# mtsB – ATP-binding protein MtsB, ABC transporter (ATP-binding protein) in Streptococcus pyogenes

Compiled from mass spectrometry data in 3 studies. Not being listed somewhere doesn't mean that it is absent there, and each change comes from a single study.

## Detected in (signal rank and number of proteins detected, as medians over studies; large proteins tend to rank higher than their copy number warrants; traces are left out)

- cultured cells [#580 of 1200 (2 studies, 390 to 770)]

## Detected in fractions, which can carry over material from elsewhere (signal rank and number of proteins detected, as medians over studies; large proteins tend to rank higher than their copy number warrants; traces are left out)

- cultured cells, extracellular vesicles [#180 of 650 (1 study)]

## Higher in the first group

- clpX deletion vs wild type — Streptococcus pyogenes MGAS10870 (emm3) cultures grown in THY broth to exponential phase — 2.1× (n=3)